# Toxoplasma gondii Uncharacterized protein (TGGT1_315610) [A0A125YNL0]

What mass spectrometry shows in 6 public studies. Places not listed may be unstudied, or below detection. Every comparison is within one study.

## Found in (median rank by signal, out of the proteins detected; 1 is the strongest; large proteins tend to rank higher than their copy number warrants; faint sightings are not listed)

cultured cells	#320 of 2600 (1 study)
tachyzoites	#570 of 4400 (3 studies, 500 to 1200)

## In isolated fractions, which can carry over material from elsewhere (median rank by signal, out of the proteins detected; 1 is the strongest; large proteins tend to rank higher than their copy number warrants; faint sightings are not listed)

tachyzoites, cytoskeleton	#240 of 980 (1 study)

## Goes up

Toxoplasma gondii infection vs uninfected, in cultured human cells: quantified only in infected (n=6)